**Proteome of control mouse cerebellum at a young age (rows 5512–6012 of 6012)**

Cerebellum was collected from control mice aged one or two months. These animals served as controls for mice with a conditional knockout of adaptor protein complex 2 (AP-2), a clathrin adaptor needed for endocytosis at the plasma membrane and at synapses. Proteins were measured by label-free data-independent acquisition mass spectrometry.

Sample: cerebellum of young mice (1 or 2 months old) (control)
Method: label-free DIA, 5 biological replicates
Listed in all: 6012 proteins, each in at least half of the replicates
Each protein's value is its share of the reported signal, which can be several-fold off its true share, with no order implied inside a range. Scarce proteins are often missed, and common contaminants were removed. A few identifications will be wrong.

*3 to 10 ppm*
gene	protein
Abca3	Phospholipid-transporting ATPase ABCA3
Abhd17a	Alpha/beta hydrolase domain-containing protein 17A
Abl2	Tyrosine-protein kinase ABL2
Abtb2	Ankyrin repeat and BTB/POZ domain-containing protein 2
Adam9	Disintegrin and metalloproteinase domain-containing protein 9
Adgre5	Adhesion G protein-coupled receptor E5
Ankrd27	Ankyrin repeat domain-containing protein 27
Ankrd49	Ankyrin repeat domain-containing protein 49
Ano6	Anoctamin-6
Aox1	Aldehyde oxidase 1
Aplf	Aprataxin and PNK-like factor
Arhgap18	Rho GTPase-activating protein 18
Arhgap20	Rho GTPase-activating protein 20
Arih2	E3 ubiquitin-protein ligase ARIH2
Ascc3	Activating signal cointegrator 1 complex subunit 3
Atg14	Beclin 1-associated autophagy-related key regulator
Atg9a	Autophagy-related protein 9A
Atn1	Atrophin-1
Atp7a	Copper-transporting ATPase 1
Bcl7c	B-cell CLL/lymphoma 7 protein family member C
Bicd1	Protein bicaudal D homolog 1
Bnip3l	BCL2/adenovirus E1B 19 kDa protein-interacting protein 3-like
C1qa	Complement C1q subcomponent subunit A
Ca13	Carbonic anhydrase 13
Ca9	Carbonic anhydrase 9
Cbarp	Voltage-dependent calcium channel beta subunit-associated regulatory protein
Cblb	E3 ubiquitin-protein ligase CBL-B
Ccdc117	Coiled-coil domain-containing protein 117
Ccdc43	Coiled-coil domain-containing protein 43
Cd38	ADP-ribosyl cyclase/cyclic ADP-ribose hydrolase 1
Cdh20	Cadherin-20
Cep131	Centrosomal protein of 131 kDa
Cfap298	Cilia- and flagella-associated protein 298
Chd6	Chromodomain-helicase-DNA-binding protein 6
Cnbp	CCHC-type zinc finger nucleic acid binding protein
Crlf3	Cytokine receptor-like factor 3
Cstf2t	Cleavage stimulation factor subunit 2 tau variant
Cuedc1	CUE domain-containing protein 1
Cxadr	Coxsackievirus and adenovirus receptor homolog
Cyhr1	Cysteine and histidine-rich protein 1
D8Ertd738e	Leydig cell tumor 10 kDa protein homolog
Dab2	Disabled homolog 2
Dcaf1	DDB1- and CUL4-associated factor 1
Dcp1a	mRNA-decapping enzyme 1A
Ddx3y	ATP-dependent RNA helicase DDX3Y
Dhrs11	Dehydrogenase/reductase SDR family member 11
Disp2	Protein dispatched homolog 2
Dlc1	Rho GTPase-activating protein 7
Dnajb12	DnaJ homolog subfamily B member 12
Dop1a	Protein DOP1A
Dpf2	Zinc finger protein ubi-d4
Dtnb	Dystrobrevin beta
Ehhadh	Peroxisomal bifunctional enzyme
Eml5	Echinoderm microtubule-associated protein-like 5
Entpd5	Ectonucleoside triphosphate diphosphohydrolase 5
Epg5	Ectopic P granules protein 5 homolog
Evi5	Ecotropic viral integration site 5 protein
Exosc10	Exosome complex component 10
Exosc6	Exosome complex component MTR3
Fam169a	Soluble lamin-associated protein of 75 kDa
Fam193a	Protein FAM193A
Far1	Fatty acyl-CoA reductase 1
Fars2	Phenylalanine--tRNA ligase, mitochondrial
Fastkd2	FAST kinase domain-containing protein 2, mitochondrial
Fbxl20	F-box/LRR-repeat protein 20
Fbxo10	F-box only protein 10
Flrt3	Leucine-rich repeat transmembrane protein FLRT3
Foxk2	Forkhead box protein K2
Foxp1	Forkhead box protein P1
Fsd1l	FSD1-like protein
Gabrg1	Gamma-aminobutyric acid receptor subunit gamma-1
Galnt13	Polypeptide N-acetylgalactosaminyltransferase 13
Gemin6	Gem-associated protein 6
Gnl3	Guanine nucleotide-binding protein-like 3
Gpalpp1	GPALPP motifs-containing protein 1
Grb10	Growth factor receptor-bound protein 10
Grm8	Metabotropic glutamate receptor 8
H2-K1	H-2 class I histocompatibility antigen, K-B alpha chain
Hmgn5	High mobility group nucleosome-binding domain-containing protein 5
Hrg	Histidine-rich glycoprotein
Ighg1	Ig gamma-1 chain C region secreted form
Ighmbp2	DNA-binding protein SMUBP-2
Ikbkg	NF-kappa-B essential modulator
Ing3	Inhibitor of growth protein 3
Ints8	Integrator complex subunit 8
Isg20l2	Interferon-stimulated 20 kDa exonuclease-like 2
Itfg2	KICSTOR complex protein ITFG2
Jmjd1c	Probable JmjC domain-containing histone demethylation protein 2C
Kank3	KN motif and ankyrin repeat domain-containing protein 3
Kbtbd4	Kelch repeat and BTB domain-containing protein 4
Kcnb1	Potassium voltage-gated channel subfamily B member 1
Kcnj6	G protein-activated inward rectifier potassium channel 2
Kctd3	BTB/POZ domain-containing protein KCTD3
Kctd4	BTB/POZ domain-containing protein KCTD4
Kdm5a	Lysine-specific demethylase 5A
Kif13a	Kinesin-like protein KIF13A
Kif21b	Kinesin-like protein KIF21B
Kif3c	Kinesin-like protein KIF3C
Klhl26	Kelch-like protein 26
Kmt2b	Histone-lysine N-methyltransferase 2B
Kmt2d	Histone-lysine N-methyltransferase 2D
Kmt2e	Inactive histone-lysine N-methyltransferase 2E
Kptn	KICSTOR complex protein kaptin
Ldhd	Probable D-lactate dehydrogenase, mitochondrial
Lmcd1	LIM and cysteine-rich domains protein 1
Lrp8	Low-density lipoprotein receptor-related protein 8
Lsm12	Protein LSM12
Maf1	Repressor of RNA polymerase III transcription MAF1 homolog
Map3k20	Mitogen-activated protein kinase kinase kinase 20
Map3k7	Mitogen-activated protein kinase kinase kinase 7
Map4k5	Mitogen-activated protein kinase kinase kinase kinase 5
Mapkap1	Target of rapamycin complex 2 subunit MAPKAP1
Mcl1	Induced myeloid leukemia cell differentiation protein Mcl-1 homolog
Mdm1	Nuclear protein MDM1
Med12	Mediator of RNA polymerase II transcription subunit 12
Megf11	Multiple epidermal growth factor-like domains protein 11
Mex3d	RNA-binding protein MEX3D
Mfhas1	Malignant fibrous histiocytoma-amplified sequence 1 homolog
Mif4gd	MIF4G domain-containing protein
Mplkip	M-phase-specific PLK1-interacting protein
Mtg1	Mitochondrial ribosome-associated GTPase 1
Myo10	Unconventional myosin-X
Myo9a	Unconventional myosin-IXa
Nacad	NAC-alpha domain-containing protein 1
Nap1l5	Nucleosome assembly protein 1-like 5
Necab2	N-terminal EF-hand calcium-binding protein 2
Nek4	Serine/threonine-protein kinase Nek4
Nes	Nestin
Noc4l	Nucleolar complex protein 4 homolog
Nosip	Nitric oxide synthase-interacting protein
Nsg1	Neuronal vesicle trafficking-associated protein 1
Ntmt1	N-terminal Xaa-Pro-Lys N-methyltransferase 1
Nucb2	Nucleobindin-2
Nudt14	Uridine diphosphate glucose pyrophosphatase NUDT14
Oxsr1	Serine/threonine-protein kinase OSR1
P4htm	Transmembrane prolyl 4-hydroxylase
Paf1	RNA polymerase II-associated factor 1 homolog
Pafah2	Platelet-activating factor acetylhydrolase 2, cytoplasmic
Parn	Poly(A)-specific ribonuclease PARN
Pcdhga4	Protocadherin gamma-A4
Pde8a	High affinity cAMP-specific and IBMX-insensitive 3',5'-cyclic phosphodiesterase 8A
Peg3	Paternally-expressed gene 3 protein
Pex6	Peroxisomal ATPase PEX6
Pisd	Phosphatidylserine decarboxylase proenzyme, mitochondrial
Pja2	E3 ubiquitin-protein ligase Praja-2
Plcd3	1-phosphatidylinositol 4,5-bisphosphate phosphodiesterase delta-3
Pld1	Phospholipase D1
Plek	Pleckstrin
Plxna2	Plexin-A2
Plxna3	Plexin-A3
Pmch	Pro-MCH
Pnck	Calcium/calmodulin-dependent protein kinase type 1B
Polr2m	DNA-directed RNA polymerase II subunit GRINL1A
Ppip5k2	Inositol hexakisphosphate and diphosphoinositol-pentakisphosphate kinase 2
Ppp1r17	Protein phosphatase 1 regulatory subunit 17
Prcp	Lysosomal Pro-X carboxypeptidase
Prkaa2	5'-AMP-activated protein kinase catalytic subunit alpha-2
Prox1	Prospero homeobox protein 1
Prrc2b	Protein PRRC2B
Ptbp3	Polypyrimidine tract-binding protein 3
Ptpn12	Tyrosine-protein phosphatase non-receptor type 12
Ptprk	Receptor-type tyrosine-protein phosphatase kappa
Ptprr	Receptor-type tyrosine-protein phosphatase R
Q5EBG8	Uncharacterized protein C1orf50 homolog
Q8K039	Uncharacterized protein KIAA1143 homolog
Q9CYI0	Protein Njmu-R1
Rab40c	Ras-related protein Rab-40C
Rasgrp2	RAS guanyl-releasing protein 2
Rasip1	Ras-interacting protein 1
Rbl2	Retinoblastoma-like protein 2
Rbm28	RNA-binding protein 28
Rbm7	RNA-binding protein 7
Rigi	Antiviral innate immune response receptor RIG-I
Riox1	Ribosomal oxygenase 1
Rora	Nuclear receptor ROR-alpha
Rpap1	RNA polymerase II-associated protein 1
Rpf2	Ribosome production factor 2 homolog
Rpgr	X-linked retinitis pigmentosa GTPase regulator
Rpia	Ribose-5-phosphate isomerase
Rusc1	AP-4 complex accessory subunit RUSC1
Rusc2	AP-4 complex accessory subunit RUSC2
Samd1	Sterile alpha motif domain-containing protein 1
Samd14	Sterile alpha motif domain-containing protein 14
Sap30	Histone deacetylase complex subunit SAP30
Sap30l	Histone deacetylase complex subunit SAP30L
Scamp3	Secretory carrier-associated membrane protein 3
Sdf2l1	Stromal cell-derived factor 2-like protein 1
Selenop	Selenoprotein P
Sfr1	Swi5-dependent recombination DNA repair protein 1 homolog
Sh3bgr	SH3 domain-binding glutamic acid-rich protein
Sirt4	NAD-dependent protein lipoamidase sirtuin-4, mitochondrial
Slc35e1	Solute carrier family 35 member E1
Smap	Small acidic protein
Smarcad1	SWI/SNF-related matrix-associated actin-dependent regulator of chromatin subfamily A containing DEAD/H box 1
Sobp	Sine oculis-binding protein homolog
Sox1	Transcription factor SOX-1
Sptlc2	Serine palmitoyltransferase 2
Ssh2	Protein phosphatase Slingshot homolog 2
Ston2	Stonin-2
Stxbp2	Syntaxin-binding protein 2
Synpo	Synaptopodin
Syvn1	E3 ubiquitin-protein ligase synoviolin
Tasor	Protein TASOR
Tbc1d22a	TBC1 domain family member 22A
Tent4b	Terminal nucleotidyltransferase 4B
Tex2	Testis-expressed protein 2
Tmem126a	Transmembrane protein 126A
Tmsb4x/Tmsb10	Thymosin beta-4
Tns2	Tensin-2
Tpd52l1	Tumor protein D53
Traf2	TNF receptor-associated factor 2
Trim66	Tripartite motif-containing protein 66
Trmt1l	tRNA (guanine(27)-N(2))-dimethyltransferase
Tspoap1	Peripheral-type benzodiazepine receptor-associated protein 1
Ttyh3	Protein tweety homolog 3
Unc79	Protein unc-79 homolog
Urb1	Nucleolar pre-ribosomal-associated protein 1
Usf2	Upstream stimulatory factor 2
Usp25	Ubiquitin carboxyl-terminal hydrolase 25
Usp48	Ubiquitin carboxyl-terminal hydrolase 48
Vamp7	Vesicle-associated membrane protein 7
Vav3	Guanine nucleotide exchange factor VAV3
Vps13b	Intermembrane lipid transfer protein VPS13B
Vps72	Vacuolar protein sorting-associated protein 72 homolog
Vtn	Vitronectin
Wac	WW domain-containing adapter protein with coiled-coil
Wdr81	WD repeat-containing protein 81
Wdtc1	WD and tetratricopeptide repeats protein 1
Wiz	Protein Wiz
Wsb2	WD repeat and SOCS box-containing protein 2
Xpr1	Solute carrier family 53 member 1
Zc3h6	Zinc finger CCCH domain-containing protein 6
Zdhhc14	Palmitoyltransferase ZDHHC14
Zdhhc8	Palmitoyltransferase ZDHHC8
Zgpat	Zinc finger CCCH-type with G patch domain-containing protein
Zmiz1	Zinc finger MIZ domain-containing protein 1
Zmiz2	Zinc finger MIZ domain-containing protein 2
Zmym3	Zinc finger MYM-type protein 3
Znf316	Zinc finger protein 316
Znf318	Zinc finger protein 318
Znf330	Zinc finger protein 330

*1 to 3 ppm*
gene_name	protein_name
Abracl	Costars family protein ABRACL
Accs	1-aminocyclopropane-1-carboxylate synthase-like protein 1
Acot6	Acyl-coenzyme A thioesterase 6
Acsl5	Long-chain-fatty-acid--CoA ligase 5
Afm	Afamin
Ahsg	Alpha-2-HS-glycoprotein
Aig1	Androgen-induced gene 1 protein
Ap4b1	AP-4 complex subunit beta-1
Ap4e1	AP-4 complex subunit epsilon-1
Arhgap31	Rho GTPase-activating protein 31
Atrnl1	Attractin-like protein 1
Atxn3	Ataxin-3
B3galt6	Beta-1,3-galactosyltransferase 6
B4gat1	Beta-1,4-glucuronyltransferase 1
Bbs1	BBSome complex member BBS1
Bin2	Bridging integrator 2
Bmi1	Polycomb complex protein BMI-1
Bmp2k	BMP-2-inducible protein kinase
Brat1	Integrator complex assembly factor BRAT1
Brd7	Bromodomain-containing protein 7
Cables2	CDK5 and ABL1 enzyme substrate 2
Cacna1b	Voltage-dependent N-type calcium channel subunit alpha-1B
Ccdc186	Coiled-coil domain-containing protein 186
Ccdc69	Coiled-coil domain-containing protein 69
Cdyl2	Chromodomain Y-like protein 2
Cemip2	Cell surface hyaluronidase
Cep135	Centrosomal protein of 135 kDa
Cfap97	Cilia- and flagella-associated protein 97
Cfb	Complement factor B
Cfp	Properdin
Chdh	Choline dehydrogenase, mitochondrial
Clasrp	CLK4-associating serine/arginine rich protein
Cldn10	Claudin-10
Cmss1	Protein CMSS1
Coa6	Cytochrome c oxidase assembly factor 6 homolog
Dbh	Dopamine beta-hydroxylase
Dcaf13	DDB1- and CUL4-associated factor 13
Ddx31	ATP-dependent DNA helicase DDX31
Ddx55	ATP-dependent RNA helicase DDX55
Dhx57	Putative ATP-dependent RNA helicase DHX57
Dlg5	Disks large homolog 5
Dock6	Dedicator of cytokinesis protein 6
Drp2	Dystrophin-related protein 2
Elf2	ETS-related transcription factor Elf-2
Ephb1	Ephrin type-B receptor 1
Eral1	GTPase Era, mitochondrial
F13a1	Coagulation factor XIII A chain
Fbln5	Fibulin-5
Fem1b	Protein fem-1 homolog B
Fgd6	FYVE, RhoGEF and PH domain-containing protein 6
Fkbp5	Peptidyl-prolyl cis-trans isomerase FKBP5
Flrt1	Leucine-rich repeat transmembrane protein FLRT1
Fmnl3	Formin-like protein 3
Fmo1	Flavin-containing monooxygenase 1
Fut11	GDP-fucose protein O-fucosyltransferase 4
Gabarap	Gamma-aminobutyric acid receptor-associated protein
Gabra4	Gamma-aminobutyric acid receptor subunit alpha-4
Galns	N-acetylgalactosamine-6-sulfatase
Glce	D-glucuronyl C5-epimerase
Gtf2e2	General transcription factor IIE subunit 2
Hddc3	Guanosine-3',5'-bis(diphosphate) 3'-pyrophosphohydrolase MESH1
Hk2	Hexokinase-2
Hltf	Helicase-like transcription factor
Hmgn3	High mobility group nucleosome-binding domain-containing protein 3
Igkc	Immunoglobulin kappa constant
Irak4	Interleukin-1 receptor-associated kinase 4
Irs1	Insulin receptor substrate 1
Itgb3	Integrin beta-3
Itih2	Inter-alpha-trypsin inhibitor heavy chain H2
Itprid2	Protein ITPRID2
Jagn1	Protein jagunal homolog 1
Kctd9	BTB/POZ domain-containing protein KCTD9
Khnyn	Protein KHNYN
Kin	DNA/RNA-binding protein KIN17
Klhdc7a	Kelch domain-containing protein 7A
Ldb1	LIM domain-binding protein 1
Lrp1b	Low-density lipoprotein receptor-related protein 1B
Lrrk2	Leucine-rich repeat serine/threonine-protein kinase 2
Lrrtm2	Leucine-rich repeat transmembrane neuronal protein 2
Manea	Glycoprotein endo-alpha-1,2-mannosidase
Map2k5	Dual specificity mitogen-activated protein kinase kinase 5
Marcksl1	MARCKS-related protein
Mdk	Midkine
Med13	Mediator of RNA polymerase II transcription subunit 13
Med4	Mediator of RNA polymerase II transcription subunit 4
Meltf	Melanotransferrin
Mettl9	Protein-L-histidine N-pros-methyltransferase
Mkrn1	E3 ubiquitin-protein ligase makorin-1
Mmrn2	Multimerin-2
Mon1a	Vacuolar fusion protein MON1 homolog A
Mpped2	Metallophosphoesterase MPPED2
Mrpl30	Large ribosomal subunit protein uL30m
Mrps11	Small ribosomal subunit protein uS11m
Mrps15	Small ribosomal subunit protein uS15m
Mrps9	Small ribosomal subunit protein uS9m
Msh3	DNA mismatch repair protein Msh3
Mtfmt	Methionyl-tRNA formyltransferase, mitochondrial
Mtmr14	Phosphatidylinositol-3,5-bisphosphate 3-phosphatase MTMR14
Myadm	Myeloid-associated differentiation marker
Myo9b	Unconventional myosin-IXb
Nbn	Nibrin
Nfx1	Transcriptional repressor NF-X1
Nicn1	Nicolin-1
Ninj1	Ninjurin-1
Nmd3	60S ribosomal export protein NMD3
Noa1	Nitric oxide-associated protein 1
Nol11	Nucleolar protein 11
Nr2c2	Nuclear receptor subfamily 2 group C member 2
Nr2f1	COUP transcription factor 1
Nrg2	Pro-neuregulin-2, membrane-bound isoform
Nsrp1	Nuclear speckle splicing regulatory protein 1
Ntan1	Protein N-terminal asparagine amidohydrolase
Odf2	Outer dense fiber protein 2
P03987	Ig gamma-3 chain C region
Parp2	Poly [ADP-ribose] polymerase 2
Parp4	Protein mono-ADP-ribosyltransferase PARP4
Paxip1	PAX-interacting protein 1
Pcsk2	Neuroendocrine convertase 2
Pde4dip	Myomegalin
Pgcka1	PDCD10 and GCKIII kinases-associated protein 1
Pggt1b	Geranylgeranyl transferase type-1 subunit beta
Phc3	Polyhomeotic-like protein 3
Pias1	E3 SUMO-protein ligase PIAS1
Pik3c2a	Phosphatidylinositol 4-phosphate 3-kinase C2 domain-containing subunit alpha
Pir	Pirin
Plxnb3	Plexin-B3
Poglut3	Protein O-glucosyltransferase 3
Polr2d	DNA-directed RNA polymerase II subunit RPB4
Ppdpf	Pancreatic progenitor cell differentiation and proliferation factor
Ppfibp1	Liprin-beta-1
Ppp1r16a	Protein phosphatase 1 regulatory subunit 16A
Ppp3cc	Serine/threonine-protein phosphatase 2B catalytic subunit gamma isoform
Prdm8	PR domain zinc finger protein 8
Prr18	Proline-rich protein 18
Psme4	Proteasome activator complex subunit 4
Ptma	Prothymosin alpha
Ptpn5	Tyrosine-protein phosphatase non-receptor type 5
Ptprt	Receptor-type tyrosine-protein phosphatase T
Pttg1ip	Pituitary tumor-transforming gene 1 protein-interacting protein
Pusl1	tRNA pseudouridine synthase-like 1
Q9CQ90	Uncharacterized protein C9orf85 homolog
Rai14	Ankycorbin
Ralb	Ras-related protein Ral-B
Rbck1	RanBP-type and C3HC4-type zinc finger-containing protein 1
Rbm45	RNA-binding protein 45
Rbmx	RNA-binding motif protein, X chromosome
Reck	Reversion-inducing cysteine-rich protein with Kazal motifs
Repin1	DNA-binding protein REPIN1
Rfx1	MHC class II regulatory factor RFX1
Rgl2	Ral guanine nucleotide dissociation stimulator-like 2
Rnf146	E3 ubiquitin-protein ligase RNF146
Rpl37	Large ribosomal subunit protein eL37
Rrp1	Ribosomal RNA processing protein 1 homolog A
Rsbn1	Lysine-specific demethylase 9
Sall2	Sal-like protein 2
Sanbr	SANT and BTB domain regulator of class switch recombination
Scaf4	SR-related and CTD-associated factor 4
Sema6d	Semaphorin-6D
Setd1b	Histone-lysine N-methyltransferase SETD1B
Sez6	Seizure protein 6
Shc3	SHC-transforming protein 3
Slc13a3	Na(+)/dicarboxylate cotransporter 3
Slc24a3	Sodium/potassium/calcium exchanger 3
Slx4	Structure-specific endonuclease subunit SLX4
Smco3	Single-pass membrane and coiled-coil domain-containing protein 3
Smtn	Smoothelin
Smurf2	E3 ubiquitin-protein ligase SMURF2
Sp2	Transcription factor Sp2
Spata2	Spermatogenesis-associated protein 2
Spice1	Spindle and centriole-associated protein 1
Srrm1	Serine/arginine repetitive matrix protein 1
Ssh3	Protein phosphatase Slingshot homolog 3
St3gal3	CMP-N-acetylneuraminate-beta-1,4-galactoside alpha-2,3-sialyltransferase
Stk11ip	Serine/threonine-protein kinase 11-interacting protein
Sybu	Syntabulin
Szt2	KICSTOR complex protein SZT2
Tada3	Transcriptional adapter 3
Tcf20	Transcription factor 20
Tctn3	Tectonic-3
Thra	Thyroid hormone receptor alpha
Tmem132e	Transmembrane protein 132E
Tnfrsf21	Tumor necrosis factor receptor superfamily member 21
Traf6	TNF receptor-associated factor 6
Trim25	E3 ubiquitin/ISG15 ligase TRIM25
Trim36	E3 ubiquitin-protein ligase Trim36
Trim65	E3 ubiquitin-protein ligase TRIM65
Trip6	Thyroid receptor-interacting protein 6
Trir	Telomerase RNA component interacting RNase
Ttbk2	Tau-tubulin kinase 2
Ttc9b	Tetratricopeptide repeat protein 9B
Tubgcp6	Gamma-tubulin complex component 6
Tulp4	Tubby-related protein 4
Txlng	Gamma-taxilin
Ubn1	Ubinuclein-1
Ubxn7	UBX domain-containing protein 7
Ucp3	Putative mitochondrial transporter UCP3
Usp38	Ubiquitin carboxyl-terminal hydrolase 38
Usp54	Ubiquitin carboxyl-terminal hydrolase 54
Utp20	Small subunit processome component 20 homolog
Vamp4	Vesicle-associated membrane protein 4
Vangl2	Vang-like protein 2
Vps37a	Vacuolar protein sorting-associated protein 37A
Vps37c	Vacuolar protein sorting-associated protein 37C
Wdfy2	WD repeat and FYVE domain-containing protein 2
Ypel3	Protein yippee-like 3
Yy1	Transcriptional repressor protein YY1
Zbtb11	Zinc finger and BTB domain-containing protein 11
Zbtb14	Zinc finger and BTB domain-containing protein 14
Zc3h13	Zinc finger CCCH domain-containing protein 13
Zcchc17	Zinc finger CCHC domain-containing protein 17
Zcchc24	Zinc finger CCHC domain-containing protein 24
Zfand2b	AN1-type zinc finger protein 2B
Zfp292	Zinc finger protein 292
Znf281	Zinc finger protein 281
Znf346	Zinc finger protein 346
Znf652	Zinc finger protein 652
Znf787	Zinc finger protein 787
Znf830	Zinc finger protein 830
Znrf1	E3 ubiquitin-protein ligase ZNRF1

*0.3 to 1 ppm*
gene	description
Apaf1	Apoptotic protease-activating factor 1
Btbd9	BTB/POZ domain-containing protein 9
Cibar1	CBY1-interacting BAR domain-containing protein 1
Clk2	Dual specificity protein kinase CLK2
Cnn2	Calponin-2
Endou	Uridylate-specific endoribonuclease
Fam13c	Protein FAM13C
Fiz1	Flt3-interacting zinc finger protein 1
Gkap1	G kinase-anchoring protein 1
Golim4	Golgi integral membrane protein 4
Ing1	Inhibitor of growth protein 1
Lnx2	Ligand of Numb protein X 2
Lrp4	Low-density lipoprotein receptor-related protein 4
Lsp1	Lymphocyte-specific protein 1
Ltbp3	Latent-transforming growth factor beta-binding protein 3
Mitf	Microphthalmia-associated transcription factor
Mt1	Metallothionein-1
Nop14	Nucleolar protein 14
Nsd1	Histone-lysine N-methyltransferase, H3 lysine-36 specific
Pbx1	Pre-B-cell leukemia transcription factor 1
Pcnx3	Pecanex-like protein 3
Pigb	GPI alpha-1,2-mannosyltransferase 3
Pop4	Ribonuclease P protein subunit p29
Prkag2	5'-AMP-activated protein kinase subunit gamma-2
Rab3il1	Guanine nucleotide exchange factor for Rab-3A
Rftn1	Raftlin
Samd12	Sterile alpha motif domain-containing protein 12
Sdhaf1	Succinate dehydrogenase assembly factor 1, mitochondrial
Setx	Probable helicase senataxin
Slc7a8	Large neutral amino acids transporter small subunit 2
Smyd2	N-lysine methyltransferase SMYD2
Sowahb	Ankyrin repeat domain-containing protein SOWAHB
Tab3	TGF-beta-activated kinase 1 and MAP3K7-binding protein 3
Tlk1	Serine/threonine-protein kinase tousled-like 1
Tmem59l	Transmembrane protein 59-like
Trim37	E3 ubiquitin-protein ligase TRIM37
Zfp37	Zinc finger protein 37
Zfp62	Zinc finger protein 62
Znf467	Zinc finger protein 467

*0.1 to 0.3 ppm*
symbol	description
Fhl3	Four and a half LIM domains protein 3

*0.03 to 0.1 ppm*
gene_name	protein
Lhfpl6	LHFPL tetraspan subfamily member 6 protein